Title: PELO, Protein pelota homolog, Homo sapiens (entries 1 to 214 of 644)

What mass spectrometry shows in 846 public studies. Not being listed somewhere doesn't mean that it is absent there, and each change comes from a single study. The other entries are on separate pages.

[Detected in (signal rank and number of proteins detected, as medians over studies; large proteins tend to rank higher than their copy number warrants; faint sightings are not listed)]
- MD55A3 cells; #1100 of 7700 (1 study)
- C3A cells; #800 of 3400 (1 study)
- cardiac fibroblasts; #950 of 3900 (1 study)
- SK-MEL-28 cells; #1600 of 11000 (1 study)
- HFFF-TERT fibroblasts (Homo sapiens with human cytomegalovirus); #1200 of 5800 (1 study)
- Flp-In T-REx 293 cells; #1500 of 8300 (1 study)
- head and neck squamous cell carcinoma tumor; #1500 of 9200 (1 study)
- HFF-1 cells (Homo sapiens with Monkeypox virus); #890 of 3000 (1 study)
- adipose-derived stem cells; #910 of 3100 (1 study)
- lens; #490 of 880 (2 studies, 480 to 500)
- CHME3 cells; #1000 of 3800 (1 study)
- osteoblasts; #1400 of 7100 (1 study)
- A549-ACE2 cells (Homo sapiens with Severe acute respiratory syndrome-related coronavirus); #1300 of 5700 (1 study)
- BE(2)-C cells; #1500 of 7400 (1 study)
- bone marrow plasma cells; #1400 of 5900 (1 study)
- NCI-H660 cells; #1800 of 9500 (1 study)
- limbal epithelial stem cells; #1200 of 4100 (1 study)
- osteosarcoma cells; #1600 of 7100 (1 study)
- lymphoma cell lines; #1900 of 9100 (1 study)
- TIG-3 cells; #1600 of 6700 (1 study)
- SK-OV-3 cells; #1400 of 4800 (3 studies, 1400 to 1800)
- AMO-1 cells; #1300 of 3900 (2 studies, 470 to 2100)
- Flp-In 293 cells; #1800 of 7700 (1 study)
- colon cancer cells; #1600 of 6100 (1 study)
- bone marrow mesenchymal progenitor cells; #1200 of 3500 (1 study)
- MRC-5 cells (Homo sapiens with Simian adenovirus Y25 with Severe acute respiratory syndrome coronavirus 2); #1600 of 5900 (1 study)
- LX-2 cells; #1800 of 7300 (2 studies, 1800 to 1900)
- H9 embryonic stem cells; #1400 of 4600 (1 study)
- IMR-90 cells; #1900 of 7500 (1 study)
- KMS-34 cells; #1500 of 4700 (1 study)
- embryoid bodies; #1800 of 7200 (1 study)
- foreskin fibroblasts; #1900 of 7200 (1 study)
- JHOC-5 cells; #1800 of 6900 (2 studies, 1400 to 2300)
- hTERT RPE-1 cells; #1900 of 7100 (3 studies, 1700 to 2100)
- cholangiocytes; #1900 of 7500 (1 study)
- MNT-1 cells; #1700 of 5800 (2 studies, 1100 to 2300)
- SNU-423 cells; #1800 of 6600 (1 study)
- MDA-MB-231-LM2 cells; #1700 of 5600 (1 study)
- GSC456 glioblastoma stem cells; #1900 of 7000 (1 study)
- cultured cancer cells; #2100 of 8300 (1 study)
- IGROV1 cells; #1700 of 5200 (1 study)
- kidney tubular epithelial cells; #2300 of 9200 (1 study)
- prostate tumor xenograft; #920 of 1500 (1 study)
- skin-derived mast cells; #1500 of 4100 (1 study)
- KM12SM cells; #2000 of 6700 (1 study)
- bronchial epithelial cells; #1800 of 5500 (1 study)
- mesenchymal stem cells; #2000 of 7200 (2 studies, 1400 to 2700)
- U1 cells (Homo sapiens with Human immunodeficiency virus 1); #1900 of 6400 (1 study)
- 1BR3-hTERT cells; #2100 of 7400 (1 study)
- LNCaP AI cells; #2000 of 6700 (1 study)
- SaOS-2 cells; #1800 of 5400 (2 studies, 1300 to 2300)
- telencephalic organoids; #1900 of 5900 (1 study)
- giant cell tumor of bone cells; #2100 of 7000 (1 study)
- T-REx-293 cells; #2100 of 7100 (2 studies, 1900 to 2300)
- Jurkat cells; #2000 of 6500 (15 studies, middle half 1800 to 2500)
- glioma stem cells; #2300 of 8500 (2 studies, 2000 to 2600)
- iPSC-derived cardiac cells; #2100 of 6800 (1 study)
- SK-N-BE(2) cells (Homo sapiens with Human alphaherpesvirus 3); #1900 of 5600 (1 study)
- Huh7 cells (Homo sapiens with MERS coronavirus); #2100 of 6900 (1 study)
- LPS141 cells; #2100 of 6600 (1 study)
- SKOV3-IP1 cells; #2000 of 6300 (1 study)
- MRC-5 cells; #1700 of 4700 (2 studies, 1700 to 1800)
- trophectoderm-like cells; #2400 of 8600 (1 study)
- NIH:OVCAR-3 cells; #1800 of 4900 (1 study)
- SUM159PT cells; #1900 of 5600 (5 studies, 1500 to 3400)
- pancreatic neuroendocrine neoplasm; #2200 of 7000 (1 study)
- Huh7 cells (Homo sapiens with SARS coronavirus); #2100 of 6500 (1 study)
- neuroepithelial stem cells; #1500 of 3200 (1 study)
- PLB-985 cells; #2000 of 5900 (1 study)
- articular chondrocytes; #2200 of 7200 (1 study)
- A549-ACE2 cells (Homo sapiens with Severe acute respiratory syndrome coronavirus 2); #2000 of 5700 (3 studies, 1400 to 2200)
- WM-266-4 cells; #1300 of 2500 (1 study)
- SK-HEP-1 cells; #1600 of 3600 (1 study)
- A2780 cells; #2200 of 7300 (3 studies, 2100 to 3400)
- pancreas; #2100 of 6400 (3 studies, 1900 to 3800)
- A431 cells; #2300 of 8000 (2 studies, 2100 to 2600)
- OCI-AML2 cells; #1900 of 5200 (2 studies, 1300 to 2600)
- MFM223 and MDA-MB-231 cells; #2200 of 6900 (1 study)
- ARPE-19 cells; #2100 of 6600 (2 studies, 1900 to 2400)
- MelJuSo cells; #2200 of 6700 (1 study)
- LNCaP cells; #2100 of 6100 (6 studies, 1800 to 3600)
- A549-ACE2 cells; #2000 of 5700 (3 studies, 1500 to 2300)
- KBM-7 cells; #2300 of 7500 (1 study)
- OV81.2 cells; #2300 of 7200 (1 study)
- HEK293T cells; #2000 of 5600 (38 studies, middle half 1700 to 2500)
- skeletal muscle; #1800 of 4400 (4 studies, 1500 to 2100)
- A549 cells (Homo sapiens with Simian adenovirus Y25 with Severe acute respiratory syndrome coronavirus 2); #2200 of 6400 (1 study)
- induced pluripotent stem cells; #2400 of 7700 (15 studies, middle half 2000 to 2600)
- skeletal muscle fibers; #1300 of 2300 (4 studies, 1100 to 1400)
- HEK293 Flp-In cells; #2500 of 8400 (1 study)
- GP2d cells; #2100 of 6200 (1 study)
- BJ-5ta cells; #2200 of 6400 (1 study)
- MIA PaCa-2 cells; #2100 of 6100 (9 studies, middle half 2000 to 2600)
- placenta barrier model; #2300 of 7000 (1 study)
- HT-1080 cells; #2000 of 5000 (5 studies, 1300 to 3800)
- HL-60 cells; #2100 of 5700 (3 studies, 1200 to 2900)
- ERα-CALUX cells; #1900 of 4700 (1 study)
- Patu-T cells; #1500 of 2800 (1 study)
- U-87 MG cells; #2500 of 7900 (2 studies, 2100 to 2800)
- bronchial epithelial cells (Homo sapiens with Severe acute respiratory syndrome coronavirus 2); #2000 of 5400 (1 study)
- pluripotent stem cells; #2100 of 5600 (1 study)
- AC16 cells; #2200 of 6500 (2 studies, 1900 to 2600)
- HAP1 cells; #2300 of 7100 (11 studies, middle half 2000 to 2700)
- NCI-H2030 cells; #2100 of 5600 (2 studies, 2000 to 2200)
- SW480 cells; #2400 of 7400 (6 studies, 1900 to 4100)
- SCC13 cells; #1900 of 4400 (1 study)
- 1321N1 cells; #2900 of 11000 (1 study)
- BT-549 cells; #2200 of 5900 (4 studies, 1600 to 2400)
- RCC4 cells; #2200 of 6300 (1 study)
- LS174T cells; #1900 of 4700 (2 studies, 1900 to 2000)
- SK-N-BE(2) cells; #2300 of 6600 (2 studies, 2200 to 2400)
- H460 cells; #2000 of 4800 (2 studies, 1900 to 2000)
- MO3.13 cells; #1600 of 3200 (1 study)
- iPSC-derived myoblasts; #2200 of 5700 (1 study)
- myoblasts (Homo sapiens with Zika virus); #1600 of 3300 (1 study)
- DAOY cells; #2200 of 5900 (2 studies, 1500 to 2900)
- MCF7 and T47D cells; #2500 of 7400 (1 study)
- Hs 578T cells; #2200 of 5600 (2 studies, 2100 to 2200)
- myoblasts; #1700 of 3400 (1 study)
- U937 cells; #2200 of 5800 (5 studies, 2000 to 2500)
- bronchial epithelial cells (Homo sapiens with Severe acute respiratory syndrome-related coronavirus); #2100 of 5400 (1 study)
- lung microvascular endothelial cells; #2000 of 4600 (1 study)
- RKO cells; #2100 of 5200 (9 studies, middle half 2000 to 2700)
- SW620 cells; #2400 of 6700 (4 studies, 2100 to 3200)
- induced neurons; #2400 of 7000 (4 studies, 1900 to 2800)
- stem cell-derived cerebral organoids; #2200 of 5600 (1 study)
- HBEC3-KT cells; #2000 of 4600 (1 study)
- HCT116 cells; #2200 of 5800 (27 studies, middle half 2000 to 2500)
- PL-21 cells; #2200 of 5700 (1 study)
- glioblastoma cells; #2400 of 6800 (4 studies, 1800 to 3600)
- EGI-1 cells; #2200 of 5800 (1 study)
- CA1 region of hippocampus; #2100 of 5300 (1 study)
- HEK293 cells; #2400 of 6600 (39 studies, middle half 1800 to 2800)
- induced hepatocytes; #2200 of 5900 (1 study)
- OVSAHO cells; #2100 of 5000 (1 study)
- hepatic stellate cells; #2400 of 6400 (1 study)
- liver spheroids; #2300 of 5900 (1 study)
- bone marrow mesenchymal stem cells; #2200 of 5500 (2 studies, 1700 to 2700)
- H1299 cells; #2600 of 7500 (2 studies, 2300 to 2800)
- CD8+ T cells; #1600 of 2900 (1 study)
- SK-BR-3 cells; #2200 of 5600 (1 study)
- HEL92.1.7 cells; #2300 of 5800 (1 study)
- hESC-derived organoids; #2500 of 7200 (1 study)
- HaCaT cells; #2700 of 8400 (3 studies, 2400 to 3400)
- iPS cells; #2500 of 7100 (2 studies, 2400 to 2600)
- U2OS cells; #2300 of 5900 (16 studies, middle half 2000 to 2400)
- PC-3 cells; #2400 of 6400 (9 studies, middle half 2000 to 2500)
- bone marrow stromal stem cells; #1800 of 3700 (1 study)
- SNU-C5 cells (Homo sapiens with Escherichia coli); #2900 of 9100 (1 study)
- pericytes; #2400 of 6500 (1 study)
- K562 cells; #2400 of 6200 (19 studies, middle half 2000 to 2800)
- PSN1 cells; #2800 of 8900 (1 study)
- white matter; #2500 of 6900 (1 study)
- granulosa cells; #2200 of 5200 (2 studies, 1800 to 2600)
- SK-MEL-147 cells; #2700 of 8000 (1 study)
- tumor pericytes; #2200 of 5600 (1 study)
- HFFF-TERT fibroblasts (Homo sapiens with Vaccinia virus); #2500 of 6900 (2 studies, 2200 to 2800)
- mesangial cells; #2500 of 6800 (1 study)
- Hep3B2.1-7 cells; #2500 of 6600 (1 study)
- U251 cells; #2200 of 5400 (3 studies, 2000 to 2400)
- Huh7 cells; #2600 of 7500 (8 studies, middle half 2400 to 3000)
- 293T cells; #2200 of 5400 (2 studies, 1600 to 2900)
- MDA-MB-468 cells; #2500 of 6700 (3 studies, 2100 to 3200)
- SNU-C5 cells; #2700 of 8000 (1 study)
- BLM cells; #2700 of 7700 (1 study)
- Merkel cell carcinoma xenograft tumor (Homo sapiens with Mus musculus); #3100 of 11000 (1 study)
- QBI-293 cells; #2500 of 7000 (1 study)
- HFFF-TERT fibroblasts; #2500 of 6900 (2 studies, 2200 to 2900)
- ovarian clear cell carcinoma cells; #2400 of 6100 (1 study)
- T cells; #2000 of 4400 (5 studies, 1700 to 2800)
- LM3 cells; #2200 of 5300 (1 study)
- T24 cells; #2700 of 7700 (2 studies, 2100 to 3300)
- double-positive cells; #2300 of 5800 (1 study)
- A549 cells (Homo sapiens with Influenza B virus); #2300 of 5300 (1 study)
- neurons; #2300 of 5800 (1 study)
- MOLT-4 cells; #2300 of 5600 (2 studies, 1700 to 2900)
- NCI-H1975 cells; #2300 of 5500 (2 studies, 1900 to 2600)
- LS180 cells; #3200 of 11000 (1 study)
- HPNE cells; #2200 of 4900 (1 study)
- WM239A cells; #2600 of 7200 (1 study)
- T47D cells; #2300 of 5600 (5 studies, 2300 to 3000)
- adrenal gland; #2600 of 6900 (2 studies, 2200 to 3000)
- pancreatic islets; #2400 of 5800 (2 studies)
- differentiated neurons; #1800 of 3200 (1 study)
- embryonic stem cells; #2700 of 7200 (5 studies, 2000 to 3600)
- T-ALL cells; #2700 of 7500 (1 study)
- LS1034 cells; #2800 of 7900 (1 study)
- HK-2 cells (Homo sapiens with Severe acute respiratory syndrome coronavirus 2); #2100 of 4300 (1 study)
- entorhinal cortex; #2200 of 4800 (1 study)
- gastric cancer cell lines; #2700 of 7500 (1 study)
- A549 cells (Homo sapiens with Human adenovirus C serotype 5); #2400 of 5600 (1 study)
- HFF-1 cells; #2200 of 4700 (4 studies, 900 to 3100)
- NB1 cells; #2900 of 8300 (2 studies, 2200 to 3600)
- KM12C cells; #2600 of 6800 (1 study)
- podocytes; #1700 of 2900 (1 study)
- PANC-1 and stellate cell co-culture; #1500 of 2200 (1 study)
- HCC1937 cells; #2000 of 4100 (1 study)
- cerebral organoids; #2600 of 6800 (5 studies, 1700 to 4500)
- HFF-1 cells (Homo sapiens with Human betaherpesvirus 5); #2300 of 5100 (1 study)
- organotypic epidermis; #2600 of 6700 (1 study)
- GAMG cells; #2700 of 7000 (2 studies, 2000 to 3300)
- SK-MEL-239 cells; #2200 of 4700 (1 study)
- SH-SY5Y cells; #2800 of 7500 (13 studies, middle half 2400 to 3200)
- Caki-2 cells; #1800 of 3300 (1 study)
- NCI-H292 cells; #2500 of 6000 (1 study)
- HaCaT cells (Homo sapiens with Human alphaherpesvirus 1); #2400 of 5800 (1 study)
- cardiac organoids; #2600 of 6600 (1 study)
- A-498 cells; #2400 of 5300 (2 studies, 2000 to 2700)
- dermal fibroblasts; #2500 of 5800 (6 studies, 2200 to 2900)
- UT-7 cells; #2500 of 5900 (1 study)
- KURAMOCHI cells; #2300 of 5100 (1 study)
- PEO1 cells; #2600 of 6300 (1 study)
- Panc-1 cells; #2600 of 6200 (6 studies, 1500 to 3200)
- NCI-H1568 cells; #2800 of 7200 (1 study)